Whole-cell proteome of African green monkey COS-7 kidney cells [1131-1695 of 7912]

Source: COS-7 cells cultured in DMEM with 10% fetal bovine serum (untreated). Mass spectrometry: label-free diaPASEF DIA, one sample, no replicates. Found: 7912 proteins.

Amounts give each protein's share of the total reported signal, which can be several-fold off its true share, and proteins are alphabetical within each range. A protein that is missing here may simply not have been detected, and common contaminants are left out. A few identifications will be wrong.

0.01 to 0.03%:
  A0A0D9QUX4 calcium/calmodulin-dependent protein kinase
  A0A0D9QYV0 RNA-binding protein with serine-rich domain 1
  A0A0D9QYX7 Glutathione S-transferase omega
  A0A0D9R1L8 Sulfotransferase
  A0A0D9R478 NADH dehydrogenase [ubiquinone] 1 beta subcomplex subunit 4
  A0A0D9R6G9 Cystatin-B
  A0A0D9R6J8 Uncharacterized protein
  A0A0D9R800 Ig-like domain-containing protein
  A0A0D9R9L1 Uncharacterized protein
  A0A0D9RB91 Transcription initiation factor IIF subunit alpha
  A0A0D9RBR0 Large ribosomal subunit protein uL23m
  A0A0D9REE3 4-trimethylaminobutyraldehyde dehydrogenase
  A0A0D9RER4 Copper transport protein ATOX1
  A0A0D9RGT8 Proline rich coiled-coil 2C
  A0A0D9RM87 long-chain-fatty-acid--CoA ligase
  A0A0D9RNM3 Reticulon
  A0A0D9RPV3 PDZ domain-containing protein
  A0A0D9RQG6 Argininosuccinate synthase
  A0A0D9RQK3 RAB1A, member RAS oncogene family
  A0A0D9RQN1 Cytochrome c oxidase subunit 7C, mitochondrial
  A0A0D9RTH6 Large ribosomal subunit protein bL19m
  A0A0D9RVJ2 Acyl-CoA-binding protein
  A0A0D9RXI5 Midasin
  A0A0D9S574 Farnesyl pyrophosphate synthase
  A0A0D9S5I6 NADH dehydrogenase [ubiquinone] 1 alpha subcomplex subunit 3
  A0A0D9S7E4 Ubiquinol-cytochrome C reductase hinge domain-containing protein
  A0A0D9S7X1 Histone deacetylase 1
  A0A0D9S814 ATPase inhibitor, mitochondrial
  A0A0D9S9N9 Thymosin beta
  A0A0D9S9Q0 Small ribosomal subunit protein bS16m
  A0A0D9SAS7 PX domain-containing protein
  A0A0D9SAW6 Ribosome biogenesis protein NSA2 homolog
  A0A0D9SB30 Ubiquitin-conjugating enzyme E2 C
  A0A0D9SB34 Thioredoxin domain-containing protein
  A0A0D9SBT3 Uncharacterized protein
  A0A0D9SC08 Interferon-inducible double-stranded RNA-dependent protein kinase activator A
  A0A0D9SC59 COP9 signalosome complex subunit 8
  A0A0D9SD38 Histone H2A/H2B/H3 domain-containing protein
  AACS Acetoacetyl-CoA synthetase
  AASDHPPT L-aminoadipate-semialdehyde dehydrogenase-phosphopantetheinyl transferase
  ABCD3 ATP-binding cassette sub-family D member 3
  ACAA1 Acetyl-CoA acyltransferase 1
  ACAA2 Acetyl-CoA acyltransferase 2
  ACADVL Very long-chain specific acyl-CoA dehydrogenase, mitochondrial
  ACAT1 Acetyl-CoA acetyltransferase, mitochondrial
  ACOT8 Acyl-coenzyme A thioesterase 8
  ADAM10 Disintegrin and metalloproteinase domain-containing protein 10
  ADAR Double-stranded RNA-specific adenosine deaminase
  ADGRG6 Adhesion G-protein coupled receptor G6
  ADH5 S-(hydroxymethyl)glutathione dehydrogenase
  ADK Adenosine kinase
  ADSS Adenylosuccinate synthetase isozyme 2
  AFG3L2 AFG3 like matrix AAA peptidase subunit 2
  AIMP1 Aminoacyl tRNA synthetase complex interacting multifunctional protein 1
  AK1 Adenylate kinase isoenzyme 1
  AK3 GTP:AMP phosphotransferase AK3, mitochondrial
  ALDH18A1 Aldehyde dehydrogenase 18 family member A1
  ALDH3A2 Aldehyde dehydrogenase
  ANP32A Acidic leucine-rich nuclear phosphoprotein 32 family member
  AP1G1 AP-1 complex subunit gamma
  AP1M1 AP-1 complex subunit mu-1
  APOO MICOS complex subunit
  AQR RNA helicase aquarius
  ARF6 ADP-ribosylation factor 6
  ARGLU1 Arginine and glutamate rich 1
  ARHGAP1 Rho GTPase activating protein 1
  ARL1 ADP-ribosylation factor-like protein 1
  ARPC5 Actin-related protein 2/3 complex subunit 5
  ASL Argininosuccinate lyase
  ASNS Asparagine synthetase [glutamine-hydrolyzing]
  ATAD3A ATPase family AAA domain containing 3A
  ATL3 Atlastin GTPase 3
  ATP6V0A1 V-type proton ATPase subunit a
  ATP6V0D1 V-type proton ATPase subunit
  ATP6V1A V-type proton ATPase catalytic subunit A
  ATP6V1C1 V-type proton ATPase subunit C
  ATP6V1E1 ATPase H+ transporting V1 subunit E1
  ATP6V1G1 V-type proton ATPase subunit G
  ATP6V1H V-type proton ATPase subunit H
  BCAM Basal cell adhesion molecule
  BCAT2 Branched-chain-amino-acid aminotransferase
  BCL2L1 Bcl-2-like protein 1
  BCS1L Mitochondrial chaperone BCS1
  BRD4 Bromodomain containing 4
  BROX BRO1 domain-containing protein BROX
  BTAF1 B-TFIID TATA-box binding protein associated factor 1
  BTF3 Transcription factor BTF3
  BZW1 Basic leucine zipper and W2 domains 1
  BZW2 eIF5-mimic protein 1
  C19orf53 Chromosome 19 open reading frame 53
  CAB39 Calcium binding protein 39
  CAPN1 Calpain-1 catalytic subunit
  CAT Catalase
  CAV1 Caveolin
  CBX1 Chromobox 1
  CCAR1 Cell division cycle and apoptosis regulator protein 1
  CCDC47 PAT complex subunit CCDC47
  CCN1 CCN family member 1
  CCN2 CCN family member 2
  CD151 Tetraspanin
  CD47 Leukocyte surface antigen CD47
  CDK6 cyclin-dependent kinase
  CDKN2C Cyclin-dependent kinase 4 inhibitor C
  CELF1 CUGBP Elav-like family member 1
  CENPJ Centrosomal P4.1-associated protein
  CFDP1 Craniofacial development protein 1
  CFL2 Cofilin 2
  CHAF1A Chromatin assembly factor 1 subunit A
  CHP1 Calcineurin like EF-hand protein 1
  CLASP2 CLIP-associating protein 1
  CLNS1A Methylosome subunit pICln
  CLUH Clustered mitochondria protein homolog
  COPS2 COP9 signalosome complex subunit 2
  COPS4 COP9 signalosome complex subunit 4
  COX16 Cytochrome c oxidase assembly protein COX16 homolog, mitochondrial
  COX20 Cytochrome c oxidase assembly protein COX20, mitochondrial
  CPNE3 Copine-3
  CPSF1 Cleavage and polyadenylation specificity factor subunit 1
  CRYAB Alpha-crystallin B chain
  CRYBG1 Crystallin beta-gamma domain containing 1
  CSNK1A1 Casein kinase I isoform alpha
  CTBP2 C-terminal-binding protein 2
  CTDSPL2 CTD small phosphatase-like protein 2
  CTNNB1 Catenin beta 1
  CTSB Cathepsin B
  CUL3 Cullin-3
  CYB5R3 NADH-cytochrome b5 reductase
  CYFIP1 Cytoplasmic FMR1-interacting protein
  CYRIB CYFIP related Rac1 interactor B
  DAP3 Small ribosomal subunit protein mS29
  DCPS m7GpppX diphosphatase
  DCTN1 Dynactin subunit 1
  DCTN3 Dynactin subunit 3
  DCTPP1 dCTP pyrophosphatase 1
  DDX19B RNA helicase
  DDX23 Probable ATP-dependent RNA helicase DDX23
  DDX27 Probable ATP-dependent RNA helicase DDX27
  DERA Deoxyribose-phosphate aldolase
  DERL1 Derlin
  DHCR24 Delta(24)-sterol reductase
  DIDO1 Death-inducer obliterator 1
  DKC1 H/ACA ribonucleoprotein complex subunit DKC1
  DLGAP5 DLG associated protein 5
  DNAJA3 DnaJ heat shock protein family (Hsp40) member A3
  DNAJC11 DnaJ homolog subfamily C member 11
  DNAJC7 DnaJ heat shock protein family (Hsp40) member C7
  DNPEP Aspartyl aminopeptidase
  DPP3 Dipeptidyl peptidase 3
  DRAP1 Dr1-associated corepressor
  DRG1 Developmentally-regulated GTP-binding protein 1
  DTYMK Thymidylate kinase
  DYNC1I2 Cytoplasmic dynein 1 intermediate chain 2
  EBP EBP cholestenol delta-isomerase
  ECPAS Proteasome adapter and scaffold protein ECM29
  EDC4 Enhancer of mRNA-decapping protein 4
  EDF1 Endothelial differentiation-related factor 1
  EIF2A Eukaryotic translation initiation factor 2A
  EIF2B4 Translation initiation factor eIF2B subunit delta
  EIF3J Eukaryotic translation initiation factor 3 subunit J
  EIF5 Eukaryotic translation initiation factor 5
  ELAC2 Zinc phosphodiesterase ELAC protein 2
  ELOC Elongin-C
  ELP3 Elongator complex protein 3
  EMC4 ER membrane protein complex subunit 4
  EML4 Echinoderm microtubule-associated protein-like 4
  ENAH Protein enabled homolog
  ERLIN2 Erlin
  ERMP1 Endoplasmic reticulum metallopeptidase 1
  ERP44 Endoplasmic reticulum resident protein 44
  FAF2 FAS-associated factor 2
  FAHD2A Fumarylacetoacetate hydrolase domain containing 2A
  FAM120A Family with sequence similarity 120 member A
  FARP1 FERM, ARHGEF and pleckstrin domain-containing protein 1
  FARSA phenylalanine--tRNA ligase
  FHL2 Four and a half LIM domains 2
  FKBP11 peptidylprolyl isomerase
  FLII Protein flightless-1 homolog
  FLOT1 Flotillin
  FOXK1 Forkhead box K1
  G3BP2 Ras GTPase-activating protein-binding protein 2
  GABARAPL2 Gamma-aminobutyric acid receptor-associated protein-like 2
  GALE UDP-glucose 4-epimerase
  GATAD2B GATA zinc finger domain containing 2B
  GATD1 Glutamine amidotransferase-like class 1 domain-containing protein 1
  GDI1 Rab GDP dissociation inhibitor
  GEMIN5 Gem-associated protein 5
  GFPT1 Glutamine--fructose-6-phosphate aminotransferase [isomerizing] 1
  GLB1 Beta-galactosidase
  GNG10 Guanine nucleotide-binding protein subunit gamma
  GPS1 COP9 signalosome complex subunit 1
  GPX8 Glutathione peroxidase
  GRB2 Growth factor receptor-bound protein 2
  GRPEL1 GrpE protein homolog
  GRWD1 Glutamate-rich WD repeat-containing protein 1
  GSPT1 G1 to S phase transition 1
  GTPBP4 Nucleolar GTP-binding protein 1
  H1-1 H1.1 linker histone, cluster member
  H2AC25 Histone H2A
  H2BC12L Histone H2B
  HAT1 Histone acetyltransferase type B catalytic subunit
  HCFC1 Host cell factor 1
  HELLS Proliferation-associated SNF2-like protein
  HGFAC HGF activator
  HIBADH 3-hydroxyisobutyrate dehydrogenase
  HLA-E Major histocompatibility complex, class I, E
  HMGCS1 Hydroxymethylglutaryl-CoA synthase
  HPCAL1 Hippocalcin-like protein 1
  HSD17B12 Very-long-chain 3-oxoacyl-CoA reductase
  HSD17B4 Peroxisomal multifunctional enzyme type 2
  HSD17B7 3-keto-steroid reductase/17-beta-hydroxysteroid dehydrogenase 7
  HSDL2 Hydroxysteroid dehydrogenase-like protein 2
  HSPA14 Heat shock 70 kDa protein 14
  HSPA4L Heat shock 70 kDa protein 4L
  HSPG2 Basement membrane-specific heparan sulfate proteoglycan core protein
  IDH3A Isocitrate dehydrogenase
  IDI1 Isopentenyl-diphosphate Delta-isomerase 1
  IGF2R Cation-independent mannose-6-phosphate receptor
  IK IK cytokine
  ILKAP Integrin-linked kinase-associated serine/threonine phosphatase 2C
  IMP3 U3 small nucleolar ribonucleoprotein protein IMP3
  IMPA1 Inositol-1-monophosphatase
  IPO9 Importin 9
  ITM2C Integral membrane protein 2
  ITPA Inosine triphosphate pyrophosphatase
  IWS1 Protein IWS1 homolog
  JUP Junction plakoglobin
  KDM1A Lysine-specific histone demethylase
  KDM2A [histone H3]-dimethyl-L-lysine(36) demethylase
  KPNA3 Importin subunit alpha
  KPNA6 Importin subunit alpha
  KRR1 KRR1 small subunit processome component
  LARP1 La ribonucleoprotein 1, translational regulator
  LIG1 DNA ligase
  LIG3 DNA ligase
  LIMA1 LIM domain and actin binding 1
  LIMS1 LIM and senescent cell antigen-like-containing domain protein
  LPCAT1 Lysophosphatidylcholine acyltransferase 1
  LRP1 Prolow-density lipoprotein receptor-related protein 1
  LRPAP1 Alpha-2-macroglobulin receptor-associated protein
  LRRC40 Leucine-rich repeat-containing protein 40
  LSM14A LSM14A mRNA processing body assembly factor
  LSS Terpene cyclase/mutase family member
  LUC7L3 Luc7-like protein
  LUZP1 Leucine zipper protein 1
  MAGT1 Dolichyl-diphosphooligosaccharide--protein glycosyltransferase subunit MAGT1
  MAP2K2 Dual specificity mitogen-activated protein kinase kinase 2
  MAP2K3 mitogen-activated protein kinase kinase
  MAP7D1 MAP7 domain containing 1
  MAPK1 Mitogen-activated protein kinase
  MAPRE3 Microtubule-associated protein RP/EB family member 3
  MBNL1 Muscleblind like splicing regulator 1
  MIEN1 Migration and invasion enhancer 1
  MIPEP Mitochondrial intermediate peptidase
  MLLT11 Protein AF1q
  MOGS Mannosyl-oligosaccharide glucosidase
  MPDU1 Mannose-P-dolichol utilization defect 1 protein
  MRPL13 Large ribosomal subunit protein uL13m
  MRPL15 Large ribosomal subunit protein uL15m
  MRPL21 Large ribosomal subunit protein bL21m
  MRPL22 Large ribosomal subunit protein uL22m
  MRPL28 Large ribosomal subunit protein bL28m
  MRPL37 Large ribosomal subunit protein mL37
  MRPL38 Large ribosomal subunit protein mL38
  MRPL41 Mitochondrial ribosomal protein L41
  MRPL43 Large ribosomal subunit protein mL43
  MRPL58 Large ribosomal subunit protein mL62
  MRPL9 Large ribosomal subunit protein bL9m
  MRPS11 Small ribosomal subunit protein uS11m
  MRPS18A Large ribosomal subunit protein mL66
  MRPS2 Small ribosomal subunit protein uS2m
  MRPS23 Mitochondrial ribosomal protein S23
  MRPS27 Small ribosomal subunit protein mS27
  MRPS31 Small ribosomal subunit protein mS31
  MRPS6 Small ribosomal subunit protein bS6m
  MTA1 Metastasis associated 1
  MTAP S-methyl-5'-thioadenosine phosphorylase
  MTHFD2 Uncharacterized protein
  MVB12A Multivesicular body subunit 12A
  MVP Major vault protein
  MYADM Myeloid associated differentiation marker
  MYCBP MYC binding protein
  MYO1D Unconventional myosin-Id
  NAA16 N-alpha-acetyltransferase 16, NatA auxiliary subunit
  NAA50 N-alpha-acetyltransferase 50
  NAMPT Nicotinamide phosphoribosyltransferase
  NAT10 RNA cytidine acetyltransferase
  NCAPD2 Condensin complex subunit 1
  NCAPH Condensin complex subunit 2
  NCKAP1 Nck-associated protein 1
  NCLN Nicalin
  NCOA5 Nuclear receptor coactivator 5
  NDUFA11 NADH dehydrogenase [ubiquinone] 1 alpha subcomplex subunit 11
  NDUFA4 Cytochrome c oxidase subunit NDUFA4
  NDUFA8 NADH dehydrogenase [ubiquinone] 1 alpha subcomplex subunit 8
  NDUFAB1 Acyl carrier protein
  NDUFB10 NADH dehydrogenase [ubiquinone] 1 beta subcomplex subunit 10
  NDUFB3 NADH dehydrogenase [ubiquinone] 1 beta subcomplex subunit 3
  NDUFS2 NADH dehydrogenase [ubiquinone] iron-sulfur protein 2, mitochondrial
  NDUFS8 NADH dehydrogenase [ubiquinone] iron-sulfur protein 8, mitochondrial
  NDUFV1 NADH dehydrogenase [ubiquinone] flavoprotein 1, mitochondrial
  NEDD4 E3 ubiquitin-protein ligase
  NFIC Nuclear factor 1
  NHP2 H/ACA ribonucleoprotein complex subunit 2
  NID1 Nidogen-1
  NIFK Nucleolar protein interacting with the FHA domain of MKI67
  NOC2L NOC2 like nucleolar associated transcriptional repressor
  NOC4L Nucleolar complex associated 4 homolog
  NOP16 Nucleolar protein 16
  NOSIP Nitric oxide synthase-interacting protein
  NPC1 NPC intracellular cholesterol transporter 1
  NPC2 NPC intracellular cholesterol transporter 2
  NPM3 Nucleoplasmin-3
  NRM Nurim
  NSD3 Histone-lysine N-methyltransferase NSD3
  NSFL1C NSFL1 cofactor p47
  NUFIP2 Nuclear FMR1 interacting protein 2
  NUMA1 Nuclear mitotic apparatus protein 1
  NUP107 Nuclear pore complex protein
  NUP153 Nuclear pore complex protein Nup153
  NUP155 Nuclear pore complex protein Nup155
  NUP205 Nucleoporin 205
  NUP210 Nucleoporin 210
  NUP214 Nuclear pore complex protein Nup214
  NUP43 Nucleoporin 43
  NUP62 Nuclear pore glycoprotein p62
  NUP88 Nucleoporin 88
  OCIAD1 OCIA domain-containing protein 1
  OGA Protein O-GlcNAcase
  OPA1 Dynamin-like GTPase OPA1, mitochondrial
  OSTF1 Osteoclast-stimulating factor 1
  OTUB1 Ubiquitin thioesterase
  OXSR1 Serine/threonine-protein kinase OSR1
  P4HA1 Prolyl 4-hydroxylase subunit alpha-1
  PACS1 Phosphofurin acidic cluster sorting protein 1
  PAIP1 Polyadenylate-binding protein-interacting protein 1
  PAK2 non-specific serine/threonine protein kinase
  PAPOLA Poly(A) polymerase
  PARVA Parvin alpha
  PAWR Pro-apoptotic WT1 regulator
  PBDC1 Polysaccharide biosynthesis domain containing 1
  PCMT1 Protein-L-isoaspartate O-methyltransferase
  PCYT1B choline-phosphate cytidylyltransferase
  PDCD10 Programmed cell death protein 10
  PDHA2 Pyruvate dehydrogenase E1 component subunit alpha
  PDS5A PDS5 cohesin associated factor A
  PDXK Pyridoxal kinase
  PELP1 Proline-, glutamic acid- and leucine-rich protein 1
  PES1 Pescadillo homolog
  PFAS Phosphoribosylformylglycinamidine synthase
  PFDN2 Prefoldin subunit 2
  PFDN6 Prefoldin subunit 6
  PFKL ATP-dependent 6-phosphofructokinase
  PFKM ATP-dependent 6-phosphofructokinase
  PGP Glycerol-3-phosphate phosphatase
  PHF5A PHD finger protein 5A
  PICALM Phosphatidylinositol-binding clathrin assembly protein
  PIP4K2C Phosphatidylinositol 5-phosphate 4-kinase type-2 gamma
  PITRM1 Pitrilysin metalloproteinase 1
  PKP2 Plakophilin-2
  PLCB3 1-phosphatidylinositol 4,5-bisphosphate phosphodiesterase
  PLOD1 Procollagen-lysine,2-oxoglutarate 5-dioxygenase 1
  PLS3 Plastin-3
  PMM2 Phosphomannomutase
  PMPCB Mitochondrial-processing peptidase subunit beta
  PNO1 RNA-binding protein PNO1
  PNPT1 Polyribonucleotide nucleotidyltransferase 1, mitochondrial
  POGZ Pogo transposable element with ZNF domain
  POLDIP2 Polymerase delta-interacting protein 2
  POLDIP3 Polymerase delta-interacting protein 3
  POLR1B DNA-directed RNA polymerase subunit beta
  POLR1C DNA-directed RNA polymerases I and III subunit RPAC1
  POLR2A DNA-directed RNA polymerase subunit
  POLR2C DNA-directed RNA polymerase II subunit RPB3
  POLR2E DNA-directed RNA polymerases I, II, and III subunit RPABC1
  POLR2L DNA-directed RNA polymerases I, II, and III subunit RPABC5
  PPAT Amidophosphoribosyltransferase
  PPIE Peptidyl-prolyl cis-trans isomerase E
  PPP1R12A Protein phosphatase 1 regulatory subunit
  PPP6C Serine/threonine-protein phosphatase
  PPT1 Palmitoyl-protein thioesterase 1
  PRC1 Protein regulator of cytokinesis 1
  PRDX2 Peroxiredoxin-2
  PREP Prolyl endopeptidase
  PRIM2 DNA primase large subunit
  PRKACB cAMP-dependent protein kinase
  PRPF31 U4/U6 small nuclear ribonucleoprotein Prp31
  PRPF40A Pre-mRNA-processing factor 40 homolog A
  PRPSAP1 Phosphoribosyl pyrophosphate synthetase associated protein 1
  PSMD14 26S proteasome non-ATPase regulatory subunit 14
  PSMD5 26S proteasome non-ATPase regulatory subunit 5
  PSMF1 Proteasome inhibitor PI31 subunit
  PSMG2 Proteasome assembly chaperone 2
  PSPC1 Paraspeckle component 1
  PSPH Phosphoserine phosphatase
  PTBP3 Polypyrimidine tract-binding protein 3
  PTCD3 Small ribosomal subunit protein mS39
  PTDSS2 Phosphatidylserine synthase
  PTER N-acetyltaurine hydrolase
  PTGS1 Prostaglandin G/H synthase 1
  PUM3 Pumilio homolog 3
  PUS1 Pseudouridylate synthase 1 homolog
  PUS7 Pseudouridylate synthase 7 homolog
  PYCR2 Pyrroline-5-carboxylate reductase
  QDPR Dihydropteridine reductase
  RAB18 Ras-related protein Rab-18
  RAB21 Ras-related protein Rab-21
  RAB3D Ras-related protein Rab-3
  RAB5B small monomeric GTPase
  RAB8A small monomeric GTPase
  RABIF Guanine nucleotide exchange factor MSS4
  RABL6 Rab-like protein 6
  RACGAP1 Rac GTPase-activating protein 1
  RANGAP1 Ran GTPase-activating protein 1
  RAP1B small monomeric GTPase
  RAVER1 Ribonucleoprotein PTB-binding 1
  RB1 Retinoblastoma-associated protein
  RBBP6 E3 ubiquitin-protein ligase RBBP6
  RBM17 Splicing factor 45
  RBM25 RNA-binding protein 25
  RBM28 RNA-binding protein 28
  RBM42 RNA-binding protein 42
  RBP1 Retinol binding protein 1
  RCOR2 REST corepressor 2
  RDX Radixin
  RECQL ATP-dependent DNA helicase
  REXO4 RNA exonuclease 4
  RFC2 Replication factor C subunit 2
  RHEB GTP-binding protein Rheb
  RHOG Rho-related GTP-binding protein RhoG
  RPA2 Replication protein A 32 kDa subunit
  RPRD1B Regulation of nuclear pre-mRNA domain-containing protein
  RRAS RAS related
  RRM1 Ribonucleoside-diphosphate reductase
  RRP1 Ribosomal RNA processing 1
  RRP12 Ribosomal RNA processing 12 homolog
  RRP9 U3 small nucleolar RNA-interacting protein 2
  RTRAF RNA transcription, translation and transport factor protein
  S100A16 Protein S100
  SAFB Scaffold attachment factor B
  SAMHD1 Deoxynucleoside triphosphate triphosphohydrolase SAMHD1
  SAR1B small monomeric GTPase
  SART3 Squamous cell carcinoma antigen recognized by T-cells 3
  SCAF4 SR-related CTD associated factor 4
  SCAMP3 Secretory carrier-associated membrane protein
  SCARB2 Scavenger receptor class B member 2
  SCD stearoyl-CoA 9-desaturase
  SCP2 Sterol carrier protein 2
  SDC2 Syndecan
  SDC4 Syndecan
  SEC11A Signal peptidase complex catalytic subunit SEC11
  SEC23IP SEC23-interacting protein
  SEC62 Translocation protein SEC62
  SEPHS1 Selenide, water dikinase 1
  SEPTIN11 Septin
  SEPTIN9 Septin 9
  SERPINB9 Serpin family B member 9
  SF3A3 Splicing factor 3a subunit 3
  SF3B4 Splicing factor 3B subunit 4
  SGPL1 Sphingosine-1-phosphate lyase 1
  SGTA Small glutamine-rich tetratricopeptide repeat-containing protein alpha
  SH3BGRL3 SH3 domain-binding glutamic acid-rich-like protein
  SH3GL1 Endophilin-A2
  SKIC3 Superkiller complex protein 3
  SKIC8 Superkiller complex protein 8
  SLC16A1 Monocarboxylate transporter 1
  SLC25A10 Mitochondrial dicarboxylate carrier
  SLC25A11 Mitochondrial 2-oxoglutarate/malate carrier protein
  SLC29A1 Solute carrier family 29 member 1 (Augustine blood group)
  SLC2A1 Solute carrier family 2, facilitated glucose transporter member 1
  SLC35B2 Adenosine 3'-phospho 5'-phosphosulfate transporter 1
  SMARCB1 SWI/SNF-related matrix-associated actin-dependent regulator of chromatin subfamily B member 1
  SMARCC1 SWI/SNF related, matrix associated, actin dependent regulator of chromatin subfamily c member 1
  SMC2 Structural maintenance of chromosomes protein
  SMC3 Structural maintenance of chromosomes protein
  SMC4 Structural maintenance of chromosomes protein
  SMS Spermine synthase
  SNW1 SNW domain-containing protein 1
  SNX1 Sorting nexin-1
  SNX2 Sorting nexin-2
  SON SON DNA and RNA binding protein
  SORBS3 Vinexin
  SQSTM1 Sequestosome-1
  SRBD1 S1 RNA-binding domain-containing protein 1
  SRM Spermidine synthase
  SRPK1 SRSF protein kinase 1
  SRPRB Signal recognition particle receptor subunit beta
  SRRT Serrate RNA effector molecule homolog
  STK24 Serine/threonine-protein kinase 24
  STOM Stomatin
  STT3A Dolichyl-diphosphooligosaccharide--protein glycosyltransferase subunit STT3A
  STX7 Syntaxin-7
  STXBP2 Syntaxin binding protein 2
  SUCLG2 Succinate--CoA ligase
  SUGT1 Protein SGT1 homolog
  SUN1 Sad1 and UNC84 domain containing 1
  SUPT4H1 Transcription elongation factor SPT4
  SURF4 Surfeit locus protein 4
  SYNE2 Nesprin-2
  SYPL1 Synaptophysin like 1
  TAGLN Transgelin
  TARS2 Threonine--tRNA ligase, mitochondrial
  TBL2 Transducin beta-like protein 2
  TBL3 Transducin beta-like protein 3
  TBRG4 FAST kinase domain-containing protein 4
  TCOF1 Treacle ribosome biogenesis factor 1
  TGFBI Transforming growth factor-beta-induced protein ig-h3
  THOC2 THO complex subunit 2
  TIMM23 Mitochondrial import inner membrane translocase subunit TIM23
  TIMM8A Mitochondrial import inner membrane translocase subunit
  TM9SF3 Transmembrane 9 superfamily member
  TM9SF4 Transmembrane 9 superfamily member
  TMED2 Transmembrane p24 trafficking protein 2
  TMED5 Transmembrane p24 trafficking protein 5
  TMED7 Transmembrane emp24 domain-containing protein 7
  TMED9 Transmembrane p24 trafficking protein 9
  TMEM205 Transmembrane protein 205
  TMOD3 Tropomodulin 3
  TMX2 Thioredoxin-related transmembrane protein 2
  TNPO3 Transportin-3
  TNS3 Tensin-1
  TOMM70 Mitochondrial import receptor subunit TOM70
  TOR1AIP1 Torsin-1A-interacting protein 1
  TPD52 Tumor protein D52
  TPT1 Translationally-controlled tumor protein
  TRA2A Transformer-2 protein homolog alpha
  TRAPPC3 Trafficking protein particle complex subunit
  TRIP10 Thyroid hormone receptor interactor 10
  TRIR Telomerase RNA component interacting RNase
  TSN Translin
  TTC38 Tetratricopeptide repeat protein 38
  TTLL12 Tubulin tyrosine ligase like 12
  TWF1 Twinfilin-1
  TXNDC12 Thioredoxin domain-containing protein 12
  TXNDC9 Thioredoxin domain-containing protein 9
  TYMS Thymidylate synthase
  UBAP2L Ubiquitin associated protein 2 like
  UBE2A E2 ubiquitin-conjugating enzyme
  UBE2E3 E2 ubiquitin-conjugating enzyme
  UBQLN2 Ubiquilin 2
  UBR4 Ubiquitin protein ligase E3 component n-recognin 4
  UBTF Nucleolar transcription factor 1
  UBXN1 UBX domain-containing protein 1
  UBXN4 UBX domain-containing protein 4
  UCHL5 Ubiquitin carboxyl-terminal hydrolase
  UCK2 Uridine-cytidine kinase
  UGP2 UTP--glucose-1-phosphate uridylyltransferase
  UQCR10 Complex III subunit 9
  USP7 Ubiquitin carboxyl-terminal hydrolase 7
  UTP20 UTP20 small subunit processome component
  UTP3 UTP3 small subunit processome component
  VASP Vasodilator-stimulated phosphoprotein
  VGF VGF nerve growth factor inducible
  VPS4B vesicle-fusing ATPase
  VRK3 Serine/threonine-protein kinase VRK3
  WDR36 WD repeat domain 36
  WDR43 WD repeat domain 43
  WDR77 Methylosome protein WDR77
  XAB2 Pre-mRNA-splicing factor SYF1
  XPNPEP1 Xaa-Pro aminopeptidase 1
  XPO1 Exportin-1
  YARS2 Tyrosine--tRNA ligase
  YTHDF2 YTH domain-containing family protein
  YTHDF3 YTH domain-containing family protein
  ZFR Zinc finger RNA-binding protein
  ZMPSTE24 CAAX prenyl protease